Tjp1, Tight junction protein 1 in Mus musculus (entries 1 to 220 of 440)

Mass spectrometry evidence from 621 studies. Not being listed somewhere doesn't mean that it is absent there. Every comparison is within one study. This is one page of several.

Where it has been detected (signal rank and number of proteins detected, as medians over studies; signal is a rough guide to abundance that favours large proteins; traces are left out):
  glomeruli: no. 26 of 9700 (1 study)
  forebrain: no. 82 of 7600 (1 study)
  glomerular endothelial cells: no. 85 of 4000 (1 study)
  liver sinusoidal endothelial cells: no. 130 of 6500 (1 study)
  MH22a cells: no. 170 of 6300 (1 study)
  spinal cord neural stem cells: no. 160 of 5400 (1 study)
  kidney glomerulus: no. 200 of 8800 (1 study)
  colon epithelium (Mus musculus with Citrobacter rodentium): no. 180 of 6300 (1 study)
  podocytes: no. 190 of 5500 (2 studies, 40 to 350)
  mesangial cells: no. 160 of 3500 (1 study)
  liver endothelial cells: no. 170 of 4100 (1 study)
  lung endothelial cells: no. 82 of 900 (1 study)
  alveolar type 2 cells: no. 180 of 3700 (1 study)
  brain endothelial cells: no. 160 of 3100 (7 studies, 19 to 660)
  RIL-175 cells: no. 140 of 1900 (1 study)
  hepatoma cells: no. 300 of 8600 (1 study)
  glomerulus: no. 220 of 4200 (5 studies, 98 to 600)
  lung: no. 260 of 5000 (22 studies, middle half 180 to 590)
  KPK cells: no. 230 of 3700 (1 study)
  embryo head: no. 340 of 7400 (1 study)
  lens: no. 230 of 3100 (2 studies, 160 to 310)
  cortical astrocytes: no. 270 of 3900 (2 studies, 210 to 330)
  LLC cells: no. 320 of 5500 (1 study)
  ML-1 cells: no. 380 of 7000 (1 study)
  bEnd.3 cells: no. 340 of 5300 (2 studies, 120 to 550)
  cardiac endothelial cells: no. 220 of 2100 (1 study)
  spinal cord stem cell cultures: no. 360 of 4900 (1 study)
  orthotopic ovarian tumor: no. 160 of 930 (1 study)
  iKras PDAC cells: no. 390 of 5100 (1 study)
  spermatogonia: no. 420 of 5900 (2 studies, 260 to 580)
  lung fibroblasts: no. 460 of 7100 (1 study)
  B16-F10 cells: no. 480 of 7400 (1 study)
  lung tumor: no. 410 of 5000 (2 studies, 130 to 680)
  E0771 cells: no. 460 of 6000 (1 study)
  kidney medullary cells: no. 400 of 4200 (1 study)
  cerebral microvessels: no. 300 of 2300 (1 study)
  posterior presomitic mesoderm: no. 550 of 7400 (1 study)
  Hepa 1-6 cells: no. 560 of 7800 (1 study)
  somites: no. 610 of 7500 (1 study)
  skeletal muscle endothelial cells: no. 200 of 810 (1 study)
  thalamus: no. 680 of 8800 (1 study)
  anterior presomitic mesoderm: no. 630 of 7500 (1 study)
  lens fiber cells: no. 350 of 2300 (1 study)
  diaphragm: no. 600 of 6100 (1 study)
  fibroblasts: no. 640 of 6400 (2 studies, 530 to 740)
  mIMCD-3 cells: no. 570 of 5100 (2 studies, 400 to 740)
  heart endothelial cells: no. 240 of 820 (1 study)
  head: no. 660 of 5800 (1 study)
  lung tumor-derived cells: no. 380 of 1800 (1 study)
  B16 cells: no. 680 of 5600 (1 study)
  KP-1 cells: no. 550 of 3600 (1 study)
  AML12 cells: no. 770 of 5600 (2 studies, 760 to 770)
  colon epithelial cells: no. 710 of 4700 (5 studies, 180 to 1200)
  cortical GFP-negative cells: no. 660 of 3900 (2 studies, 600 to 720)
  Paneth cells: no. 720 of 4600 (1 study)
  mammary tumor cells: no. 560 of 2700 (1 study)
  Paneth cells (Mus musculus with Salmonella enterica): no. 740 of 4600 (1 study)
  circle of Willis: no. 710 of 4000 (1 study)
  colon (Mus musculus with Citrobacter rodentium): no. 790 of 4700 (1 study)
  skin fibroblasts: no. 850 of 5400 (1 study)
  LM3 cells: no. 890 of 5800 (1 study)
  lung neutrophils: no. 730 of 3800 (1 study)
  mini-oocytes: no. 920 of 6000 (1 study)
  ovary: no. 1000 of 6900 (2 studies, 400 to 1600)
  full-grown oocytes: no. 690 of 3200 (2 studies, 560 to 830)
  oocytes: no. 740 of 3600 (5 studies, 330 to 1000)
  monocytic MDSCs: no. 540 of 1900 (1 study)
  sublingual gland: no. 790 of 3900 (1 study)
  cardiac outflow tract: no. 1000 of 6200 (1 study)
  neocortex: no. 910 of 5100 (1 study)
  neural stem cells: no. 770 of 3600 (4 studies, 190 to 1100)
  prefrontal cortex: no. 990 of 5600 (4 studies, 550 to 1200)
  lung adenocarcinoma cells: no. 990 of 5500 (1 study)
  middle cerebral artery: no. 440 of 1100 (1 study)
  gastric epithelial cells: no. 890 of 4400 (1 study)
  type II pneumocytes: no. 540 of 1600 (1 study)
  cortico-hippocampal neurons: no. 830 of 3800 (1 study)
  germinal vesicle oocytes: no. 830 of 3800 (2 studies, 680 to 980)
  ventral tegmental area: no. 770 of 3200 (1 study)
  small cell lung cancer cells: no. 1000 of 5700 (1 study)
  reprogrammed hepatocytes: no. 850 of 3800 (1 study)
  NIH-3T3 cells: no. 970 of 4900 (7 studies, 350 to 1400)
  kidney: no. 1000 of 5500 (22 studies, middle half 850 to 1500)
  abscess interface (Mus musculus with Staphylococcus aureus): no. 660 of 2200 (1 study)
  tenocytes: no. 1100 of 6200 (1 study)
  submandibular gland: no. 890 of 3900 (1 study)
  blastocyst: no. 950 of 4300 (4 studies, 580 to 1100)
  CGR8 cells: no. 1100 of 6000 (1 study)
  pericytes: no. 1000 of 5000 (1 study)
  cecum: no. 970 of 4200 (1 study)
  epididymal white adipose tissue: no. 1000 of 4800 (5 studies, 770 to 2300)
  testis: no. 1100 of 5500 (8 studies, middle half 850 to 1600)
  mast cells: no. 1200 of 6600 (1 study)
  ileum: no. 1200 of 6100 (1 study)
  C2C12 cells: no. 1200 of 6100 (2 studies, 500 to 1900)
  neural progenitor cells: no. 1100 of 4600 (2 studies, 740 to 1400)
  hepatocellular carcinoma tumor: no. 520 of 1100 (1 study)
  sciatic nerve: no. 1200 of 5500 (6 studies, 310 to 1800)
  tear fluid: no. 580 of 1300 (2 studies, 340 to 820)
  cardiomyocytes: no. 1200 of 5800 (2 studies, 770 to 1700)
  distal colon: no. 1300 of 6000 (1 study)
  muscle: no. 970 of 3500 (2 studies, 460 to 1500)
  large intestine: no. 1400 of 7300 (1 study)
  gastruloids: no. 1200 of 5000 (1 study)
  hepatocytes: no. 1200 of 5300 (4 studies, 370 to 2100)
  pancreatic cancer cells: no. 1400 of 7100 (1 study)
  cortical cultures: no. 1100 of 4200 (1 study)
  MEF cells: no. 1200 of 5100 (1 study)
  fetal liver HSPCs: no. 980 of 3300 (1 study)
  small intestine epithelium: no. 1100 of 4200 (2 studies, 860 to 1400)
  NSC-34 cells: no. 1400 of 6300 (1 study)
  gonadal adipose tissue: no. 1400 of 6400 (1 study)
  microglia: no. 1400 of 6100 (8 studies, middle half 1000 to 1500)
  small intestine: no. 1400 of 6000 (2 studies, 980 to 1700)
  intestinal organoids: no. 1200 of 4600 (3 studies, 730 to 2000)
  muscle stem cells: no. 1400 of 5900 (2 studies, 1300 to 1500)
  primary myoblasts: no. 1300 of 5000 (2 studies, 1100 to 1400)
  pancreatic cancer organoids: no. 1300 of 5100 (1 study)
  heart left ventricle: no. 910 of 2500 (6 studies, 430 to 1500)
  peripheral nerve: no. 990 of 2900 (1 study)
  cortical neurons (Mus musculus with West Nile virus): no. 1300 of 4800 (1 study)
  embryonic stem cells: no. 1300 of 4900 (26 studies, middle half 930 to 1700)
  jejunum: no. 1400 of 5400 (3 studies, 1300 to 2300)
  reticulocytes: no. 920 of 2500 (1 study)
  thoracic aorta: no. 1600 of 7900 (1 study)
  proximal colon: no. 1400 of 5900 (1 study)
  stomach: no. 1600 of 7700 (3 studies, 1400 to 1600)
  Renca cells: no. 570 of 920 (1 study)
  neural retina: no. 1500 of 6200 (2 studies, 880 to 2100)
  olfactory bulb: no. 1100 of 3600 (3 studies, 860 to 1600)
  dorsal root ganglion: no. 1700 of 7900 (3 studies, 380 to 2000)
  right atrium: no. 1400 of 5500 (2 studies, 1200 to 1700)
  intestine: no. 1500 of 6000 (4 studies, 530 to 2200)
  retinal progenitor cells: no. 1300 of 4700 (1 study)
  pancreatic islets: no. 1600 of 7200 (4 studies, 1400 to 2300)
  astrocytes: no. 1600 of 6800 (2 studies, 1300 to 1900)
  paw skin: no. 1600 of 6900 (2 studies, 1200 to 2000)
  cortical cultures (Mus musculus with Human alphaherpesvirus 1): no. 1200 of 4100 (1 study)
  spermatocytes: no. 1600 of 7000 (1 study)
  visceral adipose tissue: no. 1600 of 6300 (2 studies, 1000 to 2100)
  intestinal crypts: no. 1300 of 4100 (1 study)
  CLU177 cells: no. 1300 of 4100 (1 study)
  heart: no. 1300 of 4100 (27 studies, middle half 890 to 1700)
  hippocampal slice culture: no. 840 of 1800 (1 study)
  liver: no. 1400 of 4900 (81 studies, middle half 890 to 2000)
  embryo: no. 1500 of 5400 (2 studies, 760 to 2200)
  intestinal epithelial cells: no. 1700 of 7300 (1 study)
  CT26 cells: no. 930 of 2100 (1 study)
  Neuro-2a cells: no. 1700 of 6900 (3 studies, 1300 to 2000)
  left atrium: no. 1500 of 5300 (2 studies, 1200 to 1800)
  mixed forebrain culture: no. 1200 of 3300 (1 study)
  cerebrospinal fluid: no. 1000 of 2400 (2 studies, 940 to 1100)
  embryonic fibroblasts: no. 1500 of 5000 (25 studies, middle half 1000 to 2000)
  striatum: no. 1500 of 5400 (8 studies, middle half 1200 to 2300)
  kidney abscess (Mus musculus with Staphylococcus aureus): no. 960 of 2100 (1 study)
  GT1-7 cells: no. 1400 of 4200 (1 study)
  C2C12 myoblasts: no. 870 of 1700 (1 study)
  adipose tissue: no. 1700 of 6500 (1 study)
  skin: no. 1600 of 5400 (2 studies, 1200 to 2000)
  brain: no. 1600 of 5300 (38 studies, middle half 800 to 2200)
  retina: no. 1400 of 4400 (13 studies, middle half 620 to 2200)
  kidney tubules: no. 1700 of 6100 (2 studies, 1500 to 1900)
  renal proximal tubule cells: no. 990 of 2000 (1 study)
  frontal cortex: no. 1600 of 5400 (2 studies, 1500 to 1700)
  aortic root: no. 1100 of 2400 (1 study)
  morula: no. 1300 of 3300 (3 studies, 700 to 1900)
  NCU10K cells: no. 1300 of 3600 (1 study)
  kidney cortex: no. 950 of 1800 (1 study)
  hippocampus: no. 1600 of 4800 (31 studies, middle half 1300 to 2200)
  colon enterocytes: no. 900 of 1500 (1 study)
  brainstem: no. 1600 of 5000 (2 studies, 1200 to 2000)
  Pfa1 cells: no. 1500 of 4100 (1 study)
  Pfa1 embryonic fibroblasts: no. 1200 of 2800 (1 study)
  cochlea: no. 850 of 1300 (1 study)
  tendon: no. 1300 of 3000 (2 studies, 1200 to 1400)
  pancreas: no. 2000 of 7400 (2 studies, 1800 to 2200)
  pluripotent stem cells: no. 2000 of 7000 (1 study)
  cerebellum: no. 1800 of 5500 (9 studies, middle half 1600 to 2000)
  aortic arch: no. 1100 of 1900 (2 studies, 740 to 1400)
  subcutaneous adipose tissue: no. 1900 of 6200 (2 studies, 1800 to 2000)
  TtT/GF cells: no. 1100 of 2000 (1 study)
  cerebral cortex: no. 1700 of 4800 (14 studies, middle half 1000 to 2000)
  colon absorptive progenitor cells: no. 1000 of 1600 (1 study)
  tail tendon: no. 1200 of 2300 (1 study)
  cortical thymic epithelial cells: no. 1400 of 2900 (1 study)
  colon: no. 1600 of 3900 (9 studies, middle half 1200 to 1800)
  right ventricle: no. 1800 of 4900 (3 studies, 1300 to 2000)
  superior mesenteric artery: no. 1300 of 2400 (1 study)
  subcutaneous white adipose tissue: no. 2000 of 6100 (3 studies, 1500 to 3700)
  quadriceps muscle: no. 1800 of 4700 (2 studies, 1500 to 2100)
  brown adipose tissue: no. 1800 of 4700 (8 studies, middle half 1500 to 1900)
  muscle satellite cells: no. 1300 of 2700 (1 study)
  nucleus pulposus: no. 1700 of 4300 (1 study)
  back skin: no. 1600 of 3600 (1 study)
  MIN6 cells: no. 2000 of 5600 (2 studies, 770 to 3200)
  pulmonary artery smooth muscle cells: no. 1200 of 2200 (1 study)
  forepaw: no. 1600 of 3500 (1 study)
  pancreatic epithelial cells: no. 1900 of 5400 (1 study)
  hippocampal neurons: no. 2300 of 7300 (2 studies, 1700 to 2800)
  late 2-cell embryo: no. 1900 of 5200 (2 studies, 1500 to 2300)
  cancer-associated fibroblasts: no. 2000 of 5500 (1 study)
  cecal submucosal edema: no. 1200 of 2100 (1 study)
  muscle-tendon junction: no. 1600 of 3400 (1 study)
  colon crypt stem cells: no. 1100 of 1600 (1 study)
  round spermatids: no. 2100 of 6100 (2 studies, 1700 to 2600)
  C2C12 myotubes: no. 1700 of 3700 (4 studies, 810 to 2400)
  cultured microglia: no. 2300 of 7000 (1 study)
  gonadal white adipocytes: no. 2400 of 7600 (1 study)
  left ventricle: no. 1900 of 4800 (5 studies, 1000 to 2000)
  embryonic cerebral cortex: no. 2200 of 6200 (2 studies, 2100 to 2300)
  primary hepatocytes: no. 2000 of 4900 (2 studies, 1500 to 2600)
  MPC3 cells: no. 1500 of 2500 (1 study)
  soleus muscle: no. 2000 of 4900 (4 studies, 1700 to 2200)
  primary neurons: no. 2800 of 9200 (1 study)
  late 1-cell embryo: no. 2100 of 5200 (2 studies, 1800 to 2500)
  skeletal muscle: no. 1800 of 3800 (9 studies, middle half 1600 to 2600)
  kidney (Mus musculus with Mouse kidney parvovirus): no. 1400 of 2100 (1 study)
  medial prefrontal cortex: no. 1500 of 2400 (1 study)
  cortical neurons: no. 2300 of 5800 (6 studies, 1400 to 3000)
  saliva: no. 1600 of 2700 (1 study)